## Proteome of cultured human fibroblast-like synoviocytes from osteoarthritis patients [1-373 of 5973]

Fibroblast-like synoviocytes, the stromal cells lining the joint capsule, were isolated from the synovium of people with osteoarthritis, expanded in culture and analysed whole by label-free mass spectrometry. In osteoarthritis these cells are exposed to an inflamed joint environment and are thought to contribute to joint destruction.

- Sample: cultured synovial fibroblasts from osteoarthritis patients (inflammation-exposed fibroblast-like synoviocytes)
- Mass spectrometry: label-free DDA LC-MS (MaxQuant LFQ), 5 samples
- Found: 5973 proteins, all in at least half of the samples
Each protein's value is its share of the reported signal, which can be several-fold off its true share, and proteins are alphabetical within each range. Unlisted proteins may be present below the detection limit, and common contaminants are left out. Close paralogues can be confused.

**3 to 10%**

| symbol | description |
| --- | --- |
| AHNAK | Neuroblast differentiation-associated protein AHNAK |

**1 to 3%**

| gene | name |
| --- | --- |
| ACTG1 | Actin, cytoplasmic 2 |
| ANXA2/ANXA2P2 | Annexin A2 |
| FLNA | Filamin-A |
| PKM | Pyruvate kinase PKM |
| PLEC | Plectin |
| VIM | Vimentin |

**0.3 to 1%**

| gene | name |
| --- | --- |
| AHNAK2 | Protein AHNAK2 |
| ALDOA | Fructose-bisphosphate aldolase A |
| ANXA1 | Annexin A1 |
| ANXA5 | Annexin A5 |
| ANXA6 | Annexin A6 |
| ATP5F1B | ATP synthase F(1) complex subunit beta, mitochondrial |
| CLTC | Clathrin heavy chain 1 |
| COL6A3 | Collagen alpha-3(VI) chain |
| CTSB | Cathepsin B |
| CYB5R3 | NADH-cytochrome b5 reductase 3 |
| DPYSL2 | Dihydropyrimidinase-related protein 2 |
| DYNC1H1 | Cytoplasmic dynein 1 heavy chain 1 |
| EEF1A1/EEF1A1P5 | Elongation factor 1-alpha 1 |
| ENO1 | Alpha-enolase |
| FLNB | Filamin-B |
| FLNC | Filamin-C |
| GSN | Gelsolin |
| HSP90B1 | Endoplasmin |
| HSPA5 | Endoplasmic reticulum chaperone BiP |
| HSPB6 | Heat shock protein beta-6 |
| IQGAP1 | Ras GTPase-activating-like protein IQGAP1 |
| LDHA | L-lactate dehydrogenase A chain |
| LMNA | Prelamin-A/C |
| MSN | Moesin |
| MYH9 | Myosin-9 |
| P4HB | Protein disulfide-isomerase |
| PDIA3 | Protein disulfide-isomerase A3 |
| PGK1 | Phosphoglycerate kinase 1 |
| PPIA | Peptidyl-prolyl cis-trans isomerase A |
| PSAP | Prosaposin |
| SPTAN1 | Spectrin alpha chain, non-erythrocytic 1 |
| SPTBN1 | Spectrin beta chain, non-erythrocytic 1 |
| TLN1 | Talin-1 |
| TPI1 | Triosephosphate isomerase |
| TUBA1B | Tubulin alpha-1B chain |
| TUBB4B | Tubulin beta-4B chain |
| VCL | Vinculin |

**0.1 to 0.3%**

| symbol | protein |
| --- | --- |
| AARS1 | Alanine--tRNA ligase, cytoplasmic |
| ACTN1 | Alpha-actinin-1 |
| ACTN4 | Alpha-actinin-4 |
| ACTR3 | Actin-related protein 3 |
| ADH5 | Alcohol dehydrogenase class-3 |
| AK1 | Adenylate kinase isoenzyme 1 |
| AKAP12 | A-kinase anchor protein 12 |
| AKR1C1 | Aldo-keto reductase family 1 member C1 |
| ANPEP | Aminopeptidase N |
| ATP5F1A | ATP synthase F(1) complex subunit alpha, mitochondrial |
| BASP1 | Brain acid soluble protein 1 |
| CALD1 | Caldesmon |
| CALM3/CALM2/CALM1 | Calmodulin-3 |
| CALR | Calreticulin |
| CALU | Calumenin |
| CAMK2D | Calcium/calmodulin-dependent protein kinase type II subunit delta |
| CAND1 | Cullin-associated NEDD8-dissociated protein 1 |
| CANX | Calnexin |
| CAP1 | Adenylyl cyclase-associated protein 1 |
| CAPN2 | Calpain-2 catalytic subunit |
| CAPNS1 | Calpain small subunit 1 |
| CAV1 | Caveolin-1 |
| CAVIN1 | Caveolae-associated protein 1 |
| CCT2 | T-complex protein 1 subunit beta |
| CFL1 | Cofilin-1 |
| CKAP4 | Cytoskeleton-associated protein 4 |
| CKB | Creatine kinase B-type |
| CLIC1 | Chloride intracellular channel protein 1 |
| CNN3 | Calponin-3 |
| COL12A1 | Collagen alpha-1(XII) chain |
| COL6A1 | Collagen alpha-1(VI) chain |
| COPA | Coatomer subunit alpha |
| CRYAB | Alpha-crystallin B chain |
| CTSD | Cathepsin D |
| DPYSL3 | Dihydropyrimidinase-related protein 3 |
| EEF1G | Elongation factor 1-gamma |
| EEF2 | Elongation factor 2 |
| EHD2 | EH domain-containing protein 2 |
| EPB41L2 | Band 4.1-like protein 2 |
| EPHX1 | Epoxide hydrolase 1 |
| FHL1 | Four and a half LIM domains protein 1 |
| FTH1 | Ferritin heavy chain |
| GANAB | Neutral alpha-glucosidase AB |
| GAPDH | Glyceraldehyde-3-phosphate dehydrogenase |
| GDI2 | Rab GDP dissociation inhibitor beta |
| GPI | Glucose-6-phosphate isomerase |
| GPNMB | Transmembrane glycoprotein NMB |
| GSTO1 | Glutathione S-transferase omega-1 |
| GSTP1 | Glutathione S-transferase P |
| H1-2 | Histone H1.2 |
| H2AC14/H2AC12/H2AJ/… | Histone H2A type 1-J |
| H2BC4/H2BC12/H2BC14/… | Histone H2B type 1-C/E/F/G/I |
| H3-3A/H3-5 | Histone H3.3 |
| H4C1 | Histone H4 |
| HADHA | Trifunctional enzyme subunit alpha, mitochondrial |
| HADHB | Trifunctional enzyme subunit beta, mitochondrial |
| HNRNPA2B1 | Heterogeneous nuclear ribonucleoproteins A2/B1 |
| HNRNPK | Heterogeneous nuclear ribonucleoprotein K |
| HNRNPM | Heterogeneous nuclear ribonucleoprotein M |
| HSP90AB1 | Heat shock protein HSP 90-beta |
| HSPA1B/HSPA1A | Heat shock 70 kDa protein 1B |
| HSPA8 | Heat shock cognate 71 kDa protein |
| HSPA9 | Stress-70 protein, mitochondrial |
| HSPB1 | Heat shock protein beta-1 |
| HSPD1 | 60 kDa heat shock protein, mitochondrial |
| IDH1 | Isocitrate dehydrogenase [NADP] cytoplasmic |
| KPNB1 | Importin subunit beta-1 |
| LDHB | L-lactate dehydrogenase B chain |
| LGALS1 | Galectin-1 |
| LMO7 | LIM domain only protein 7 |
| LRP1 | Prolow-density lipoprotein receptor-related protein 1 |
| MAP1B | Microtubule-associated protein 1B |
| MAP4 | Microtubule-associated protein |
| MARCKS | Myristoylated alanine-rich C-kinase substrate |
| MDH2 | Malate dehydrogenase, mitochondrial |
| MVP | Major vault protein |
| MYL6 | Myosin light polypeptide 6 |
| MYO1C | Unconventional myosin-Ic |
| MYOF | Myoferlin |
| NME2 | Nucleoside diphosphate kinase B |
| NNMT | Nicotinamide N-methyltransferase |
| NPM1 | Nucleophosmin |
| NT5E | 5'-nucleotidase |
| PARK7 | Parkinson disease protein 7 |
| PDIA4 | Protein disulfide-isomerase A4 |
| PEBP1 | Phosphatidylethanolamine-binding protein 1 |
| PFN1 | Profilin-1 |
| PGAM1 | Phosphoglycerate mutase 1 |
| PGD | 6-phosphogluconate dehydrogenase, decarboxylating |
| PGM1 | Phosphoglucomutase-1 |
| PLIN3 | Perilipin-3 |
| PLS3 | Plastin-3 |
| PPIB | Peptidyl-prolyl cis-trans isomerase B |
| PPL | Periplakin |
| PPP2R1A | Serine/threonine-protein phosphatase 2A 65 kDa regulatory subunit A alpha isoform |
| PRDX1 | Peroxiredoxin-1 |
| PRDX2 | Peroxiredoxin-2 |
| PRDX4 | Peroxiredoxin-4 |
| PRDX5 | Peroxiredoxin-5, mitochondrial |
| PRDX6 | Peroxiredoxin-6 |
| PRKCSH | Glucosidase 2 subunit beta |
| PRKDC | DNA-dependent protein kinase catalytic subunit |
| PTGIS | Prostacyclin synthase |
| PYGB | Glycogen phosphorylase, brain form |
| RCN1 | Reticulocalbin-1 |
| RNH1 | Ribonuclease inhibitor |
| RPL4 | Large ribosomal subunit protein uL4 |
| RPL6 | Large ribosomal subunit protein eL6 |
| RPLP0 | Large ribosomal subunit protein uL10 |
| RPN1 | Dolichyl-diphosphooligosaccharide--protein glycosyltransferase subunit 1 |
| RPS12 | Small ribosomal subunit protein eS12 |
| RPS27A | Ubiquitin-ribosomal protein eS31 fusion protein |
| RRBP1 | Ribosome-binding protein 1 |
| RTN4 | Reticulon-4 |
| S100A4 | Protein S100-A4 |
| S100A6 | Protein S100-A6 |
| SERPINH1 | Serpin H1 |
| SND1 | Staphylococcal nuclease domain-containing protein 1 |
| SOD2 | Superoxide dismutase [Mn], mitochondrial |
| TAGLN | Transgelin |
| TKT | Transketolase |
| TMSB4X | Thymosin beta-4 |
| TPM2 | Tropomyosin beta chain |
| TPM3 | Tropomyosin alpha-3 chain |
| TUBB2B | Tubulin beta-2B chain |
| TXN | Thioredoxin |
| TXNDC5 | Thioredoxin domain-containing protein 5 |
| UBA1 | Ubiquitin-like modifier-activating enzyme 1 |
| UGDH | UDP-glucose 6-dehydrogenase |
| UTRN | Utrophin |
| VAT1 | Synaptic vesicle membrane protein VAT-1 homolog |
| VCP | Transitional endoplasmic reticulum ATPase |
| YWHAE | 14-3-3 protein epsilon |
| YWHAZ | 14-3-3 protein zeta/delta |

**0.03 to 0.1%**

| gene name | description |
| --- | --- |
| ACAA2 | 3-ketoacyl-CoA thiolase, mitochondrial |
| ACAT1 | Acetyl-CoA acetyltransferase, mitochondrial |
| ACLY | ATP-citrate synthase |
| ACO2 | Aconitate hydratase, mitochondrial |
| ADD1 | Alpha-adducin |
| ADD3 | Gamma-adducin |
| ADH1B | All-trans-retinol dehydrogenase [NAD(+)] ADH1B |
| ADK | Adenosine kinase |
| AK3 | GTP:AMP phosphotransferase AK3, mitochondrial |
| AKR1A1 | Aldo-keto reductase family 1 member A1 |
| AKR1B1 | Aldo-keto reductase family 1 member B1 |
| ALDH1L2 | Mitochondrial 10-formyltetrahydrofolate dehydrogenase |
| ALDH7A1 | Alpha-aminoadipic semialdehyde dehydrogenase |
| ALDH9A1 | 4-trimethylaminobutyraldehyde dehydrogenase |
| ANXA11 | Annexin A11 |
| ANXA4 | Annexin A4 |
| ANXA7 | Annexin A7 |
| AOX1 | Aldehyde oxidase |
| AP2A1 | AP-2 complex subunit alpha-1 |
| AP2B1 | AP-2 complex subunit beta |
| APRT | Adenine phosphoribosyltransferase |
| ARF4 | ADP-ribosylation factor 4 |
| ARHGAP1 | Rho GTPase-activating protein 1 |
| ARHGDIA | Rho GDP-dissociation inhibitor 1 |
| ARL6IP5 | PRA1 family protein 3 |
| ARPC2 | Actin-related protein 2/3 complex subunit 2 |
| ATIC | Bifunctional purine biosynthesis protein ATIC |
| ATL3 | Atlastin-3 |
| ATP1A1 | Sodium/potassium-transporting ATPase subunit alpha-1 |
| ATP5PD | ATP synthase peripheral stalk subunit d, mitochondrial |
| CAPG | Macrophage-capping protein |
| CAPN1 | Calpain-1 catalytic subunit |
| CAPZB | F-actin-capping protein subunit beta |
| CAST | Calpastatin |
| CAVIN3 | Caveolae-associated protein 3 |
| CBR1 | Carbonyl reductase [NADPH] 1 |
| CCT3 | T-complex protein 1 subunit gamma |
| CCT4 | T-complex protein 1 subunit delta |
| CCT5 | T-complex protein 1 subunit epsilon |
| CCT6A | T-complex protein 1 subunit zeta |
| CCT7 | T-complex protein 1 subunit eta |
| CCT8 | T-complex protein 1 subunit theta |
| CD44 | CD44 antigen |
| CD81 | CD81 antigen |
| CDC42 | Cell division control protein 42 homolog |
| CNN2 | Calponin-2 |
| COL1A1 | Collagen alpha-1(I) chain |
| COL6A2 | Collagen alpha-2(VI) chain |
| COPB1 | Coatomer subunit beta |
| COPG1 | Coatomer subunit gamma-1 |
| CSE1L | Exportin-2 |
| CSTB | Cystatin-B |
| CTNNA1 | Catenin alpha-1 |
| CTSA | Lysosomal protective protein |
| CTTN | Src substrate cortactin |
| DCTN1 | Dynactin subunit 1 |
| DCTN2 | Dynactin subunit 2 |
| DDAH2 | Putative hydrolase DDAH2 |
| DDX1 | ATP-dependent RNA helicase DDX1 |
| DSTN | Destrin |
| ECHS1 | Enoyl-CoA hydratase, mitochondrial |
| EEA1 | Early endosome antigen 1 |
| EEF1D | Elongation factor 1-delta |
| EHD1 | EH domain-containing protein 1 |
| EIF3A | Eukaryotic translation initiation factor 3 subunit A |
| EIF4A1 | Eukaryotic initiation factor 4A-I |
| EIF4G1 | Eukaryotic translation initiation factor 4 gamma 1 |
| EPRS1 | Bifunctional glutamate/proline--tRNA ligase |
| ESD | S-formylglutathione hydrolase |
| ESYT1 | Extended synaptotagmin-1 |
| ETFA | Electron transfer flavoprotein subunit alpha, mitochondrial |
| FASN | Fatty acid synthase |
| FERMT2 | Fermitin family homolog 2 |
| FHL2 | Four and a half LIM domains protein 2 |
| FKBP10 | Peptidyl-prolyl cis-trans isomerase FKBP10 |
| FKBP9 | Peptidyl-prolyl cis-trans isomerase FKBP9 |
| FSCN1 | Fascin |
| FTL | Ferritin light chain |
| G6PD | Glucose-6-phosphate 1-dehydrogenase |
| GAA | Lysosomal alpha-glucosidase |
| GARS1 | Glycine--tRNA ligase |
| GBE1 | 1,4-alpha-glucan-branching enzyme |
| GCN1 | Stalled ribosome sensor GCN1 |
| GLUD1 | Glutamate dehydrogenase 1, mitochondrial |
| GNG12 | Guanine nucleotide-binding protein G(I)/G(S)/G(O) subunit gamma-12 |
| H1-5 | Histone H1.5 |
| H2AX | Histone H2AX |
| HDLBP | Vigilin |
| HEXB | Beta-hexosaminidase subunit beta |
| HK1 | Hexokinase-1 |
| HNRNPD | Heterogeneous nuclear ribonucleoprotein D0 |
| HNRNPU | Heterogeneous nuclear ribonucleoprotein U |
| HP1BP3 | Heterochromatin protein 1-binding protein 3 |
| HSP90AA1 | Heat shock protein HSP 90-alpha |
| HSPA4 | Heat shock 70 kDa protein 4 |
| HSPA6/HSPA7 | Heat shock 70 kDa protein 6 |
| HYOU1 | Hypoxia up-regulated protein 1 |
| IDH2 | Isocitrate dehydrogenase [NADP], mitochondrial |
| ILF3 | Interleukin enhancer-binding factor 3 |
| IMMT | MICOS complex subunit MIC60 |
| IPO5 | Importin-5 |
| ITGAV | Integrin alpha-V |
| ITGB1 | Integrin beta-1 |
| KCTD12 | BTB/POZ domain-containing protein KCTD12 |
| KIF5B | Kinesin-1 heavy chain |
| KTN1 | Kinectin |
| LAP3 | Cytosol aminopeptidase |
| LASP1 | LIM and SH3 domain protein 1 |
| LGALS3 | Galectin-3 |
| LIMA1 | LIM domain and actin-binding protein 1 |
| LMCD1 | LIM and cysteine-rich domains protein 1 |
| LRPPRC | Leucine-rich PPR motif-containing protein, mitochondrial |
| LRRC59 | Leucine-rich repeat-containing protein 59 |
| MAP1A | Microtubule-associated protein 1A |
| MAPK1 | Mitogen-activated protein kinase 1 |
| MIF | Macrophage migration inhibitory factor |
| MRC2 | C-type mannose receptor 2 |
| MYH10 | Myosin-10 |
| MYL12A | Myosin regulatory light chain 12A |
| MYO1D | Unconventional myosin-Id |
| NCL | Nucleolin |
| NIBAN2 | Protein Niban 2 |
| NPEPPS | Puromycin-sensitive aminopeptidase |
| NQO1 | NAD(P)H dehydrogenase [quinone] 1 |
| OLA1 | Obg-like ATPase 1 |
| P4HA1 | Prolyl 4-hydroxylase subunit alpha-1 |
| PABPC1 | Polyadenylate-binding protein 1 |
| PALLD | Palladin |
| PCBP1 | Poly(rC)-binding protein 1 |
| PCBP2 | Poly(rC)-binding protein 2 |
| PCMT1 | Protein-L-isoaspartate(D-aspartate) O-methyltransferase |
| PCYOX1 | Prenylcysteine oxidase 1 |
| PDCD6IP | Programmed cell death 6-interacting protein |
| PDIA6 | Protein disulfide-isomerase A6 |
| PDXK | Pyridoxal kinase |
| PFKP | ATP-dependent 6-phosphofructokinase, platelet type |
| PHB1 | Prohibitin 1 |
| PHB2 | Prohibitin-2 |
| PHGDH | D-3-phosphoglycerate dehydrogenase |
| PPA1 | Inorganic pyrophosphatase |
| PRCP | Lysosomal Pro-X carboxypeptidase |
| PSMD2 | 26S proteasome non-ATPase regulatory subunit 2 |
| PYGL | Glycogen phosphorylase, liver form |
| RAC1/RAC3 | Ras-related C3 botulinum toxin substrate 1 |
| RACK1 | Small ribosomal subunit protein RACK1 |
| RAD23B | UV excision repair protein RAD23 homolog B |
| RAN | GTP-binding nuclear protein Ran |
| RCN3 | Reticulocalbin-3 |
| RHOA | Transforming protein RhoA |
| RPL12 | Large ribosomal subunit protein uL11 |
| RPL3 | Large ribosomal subunit protein uL3 |
| RPLP1 | Large ribosomal subunit protein P1 |
| RPN2 | Dolichyl-diphosphooligosaccharide--protein glycosyltransferase subunit 2 |
| RPS11 | Small ribosomal subunit protein uS17 |
| RPS13 | Small ribosomal subunit protein uS15 |
| RPS18 | Small ribosomal subunit protein uS13 |
| RPS3 | Small ribosomal subunit protein uS3 |
| RPS3A | Small ribosomal subunit protein eS1 |
| RPS4X | Small ribosomal subunit protein eS4, X isoform |
| RPSA | Small ribosomal subunit protein uS2 |
| S100A10 | Protein S100-A10 |
| SEC23A | Protein transport protein Sec23A |
| SEC31A | Protein transport protein Sec31A |
| SELENBP1 | Methanethiol oxidase |
| SEPTIN11 | Septin-11 |
| SEPTIN2 | Septin-2 |
| SEPTIN7 | Septin-7 |
| SEPTIN9 | Septin-9 |
| SFPQ | Splicing factor, proline- and glutamine-rich |
| SGSH | N-sulphoglucosamine sulphohydrolase |
| SLC25A6 | ADP/ATP translocase 3 |
| SOD1 | Superoxide dismutase [Cu-Zn] |
| SQOR | Sulfide:quinone oxidoreductase, mitochondrial |
| STAT1 | Signal transducer and activator of transcription 1-alpha/beta |
| STIP1 | Stress-induced-phosphoprotein 1 |
| TAGLN2 | Transgelin-2 |
| TALDO1 | Transaldolase |
| TCP1 | T-complex protein 1 subunit alpha |
| TMSB10 | Thymosin beta-10 |
| TNKS1BP1 | 182 kDa tankyrase-1-binding protein |
| TPD52L2 | Tumor protein D54 |
| TPM4 | Tropomyosin alpha-4 chain |
| TPP1 | Tripeptidyl-peptidase 1 |
| TUBA1A/TUBA3D/TUBA3C/… | Tubulin alpha-1A chain |
| TUBB3 | Tubulin beta-3 chain |
| TUFM | Elongation factor Tu, mitochondrial |
| UCHL1 | Ubiquitin carboxyl-terminal hydrolase isozyme L1 |
| UGGT1 | UDP-glucose:glycoprotein glucosyltransferase 1 |
| UGP2 | UTP--glucose-1-phosphate uridylyltransferase |
| USP5 | Ubiquitin carboxyl-terminal hydrolase 5 |
| VDAC1 | Non-selective voltage-gated ion channel VDAC1 |
| WDR1 | WD repeat-containing protein 1 |
| XRCC5 | X-ray repair cross-complementing protein 5 |
| XRCC6 | X-ray repair cross-complementing protein 6 |
| YWHAQ | 14-3-3 protein theta |

AHNAK, vimentin, plectin and annexin A2 head the list, reflecting the cytoskeleton and membrane scaffolding of cultured fibroblasts. Aminopeptidase N (CD13), a common fibroblast surface marker, ranks high, as do lysosomal proteins cathepsin B and prosaposin alongside glycolytic enzymes.